== Rattus norvegicus phosphoenolpyruvate carboxykinase (GTP) (Pck2) ==

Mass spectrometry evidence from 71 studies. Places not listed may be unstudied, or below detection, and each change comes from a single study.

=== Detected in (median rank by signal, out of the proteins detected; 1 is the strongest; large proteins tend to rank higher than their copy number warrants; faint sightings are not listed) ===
- prostate | rank 200 of 3900 (1 study)
- cardiac fibroblasts | rank 180 of 2800 (1 study)
- bone marrow mesenchymal stromal cells | rank 300 of 7300 (1 study)
- cardiomyocytes | rank 400 of 4200 (2 studies, 330 to 460)
- submandibular gland | rank 560 of 4700 (1 study)
- NR8383 cells | rank 680 of 6000 (1 study)
- INS-1 cells | rank 620 of 5000 (1 study)
- neurointermediate lobe of pituitary | rank 810 of 7400 (2 studies, 720 to 900)
- atrial cardiomyocytes | rank 630 of 4400 (1 study)
- nucleus accumbens | rank 790 of 5900 (2 studies, 560 to 1000)
- medial amygdala | rank 700 of 4500 (1 study)
- INS-1E cells | rank 840 of 6300 (2 studies, 520 to 1200)
- spinal cord | rank 860 of 6700 (2 studies, 700 to 1000)
- astrocytes | rank 660 of 3700 (1 study)
- kidney tubules | rank 850 of 5900 (1 study)
- R28 cells | rank 720 of 4200 (1 study)
- cardiomyocyte-neuron co-culture | rank 560 of 2500 (1 study)
- spinal dorsal horn | rank 480 of 1700 (1 study)
- colon | rank 500 of 1800 (1 study)
- RCS cells | rank 690 of 3400 (1 study)
- glomerulus | rank 940 of 6200 (1 study)
- frontal cortex | rank 960 of 5800 (2 studies, 850 to 1100)
- Sertoli cells | rank 910 of 4400 (1 study)
- hippocampus | rank 910 of 4400 (9 studies, middle half 810 to 1100)
- cultured neuronal cells | rank 1100 of 6300 (1 study)
- kidney | rank 1200 of 6200 (4 studies, 920 to 1500)
- liver microtissues | rank 450 of 880 (1 study)
- primitive heart tube | rank 1400 of 7100 (1 study)
- medial prefrontal cortex | rank 1100 of 4500 (1 study)
- cortical neurons | rank 1200 of 4700 (1 study)
- heart primordium | rank 1500 of 7200 (1 study)
- ovary | rank 890 of 2400 (1 study)
- lung | rank 1600 of 7600 (2 studies, 1200 to 2000)
- liver | rank 1200 of 3600 (8 studies, middle half 950 to 1200)
- neocortex | rank 1100 of 3300 (1 study)
- PC12 cells | rank 1300 of 3700 (2 studies, 1100 to 1500)
- cerebellum molecular layer | rank 1600 of 5100 (1 study)
- brain | rank 1400 of 3300 (5 studies, 700 to 1700)
- blood | rank 910 of 1400 (1 study)
- heart left ventricle | rank 1500 of 3300 (1 study)
- cerebellar white matter | rank 1900 of 4900 (1 study)
- trigeminal ganglion | rank 2200 of 4800 (1 study)
- cerebral cortex | rank 2000 of 3900 (1 study)
- spermatids | rank 2100 of 4200 (1 study)
- left atrium | rank 2600 of 5600 (1 study)
- right atrium | rank 2600 of 5700 (1 study)
- spermatocytes | rank 2300 of 4300 (1 study)
- skeletal muscle | rank 2200 of 3400 (1 study)
- left ventricle | rank 2900 of 5400 (1 study)
- heart | rank 3000 of 5500 (4 studies, 2800 to 3100)
- right ventricle | rank 3000 of 5300 (1 study)

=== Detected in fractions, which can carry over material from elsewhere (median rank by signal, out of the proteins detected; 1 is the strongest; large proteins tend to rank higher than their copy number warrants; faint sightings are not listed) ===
- cardiomyocytes, membranes and myofilaments | rank 200 of 1500 (1 study)
- hippocampus, synaptosomes | rank 260 of 2100 (1 study)
- INS-1E cells, membranes | rank 540 of 9300 (1 study)
- frontal cortex, synaptosomes | rank 570 of 6700 (1 study)
- hippocampus, synaptoneurosomes | rank 970 of 3800 (1 study)
- L6 myoblasts, membranes | rank 1500 of 6200 (1 study)
- INS-1E cells, nucleus | rank 2700 of 9300 (1 study)

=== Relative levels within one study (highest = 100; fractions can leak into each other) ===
- kidney 100, lung 50, skeletal muscle 39, testis 15
- fractions of INS-1E cells: membranes 100, whole 41, nucleus 14, cytoplasm 1

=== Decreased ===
- primary cells from DMBA-induced mammary tumours of female Wistar rats, expanded in culture | 3D spheroid culture vs 2D monolayer culture | 2.1-fold (n=5)

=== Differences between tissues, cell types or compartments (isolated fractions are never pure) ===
- Rattus norvegicus | cardiac fibroblasts vs cardiomyocytes | 1.7-fold higher (n=3)
- femoral bone tissue of rats | defect callus with scaffold vs contralateral bone, diabetic rats, 21 days | 1.7-fold lower (n=4)
- Rattus norvegicus INS-1E cells | cytoplasm vs total lysate | 44-fold lower (n=3)
- Rattus norvegicus INS-1E cells | membrane fraction vs total lysate | 2-fold higher (n=3)
- Rattus norvegicus INS-1E cells | nucleus vs total lysate | 3-fold lower (n=3)
- Rattus norvegicus | lung vs kidney | 2.1-fold lower (n=4)
- Rattus norvegicus | leg muscle vs kidney | 2.3-fold lower (n=4)
- Rattus norvegicus | testis vs kidney | 6.2-fold lower (n=4)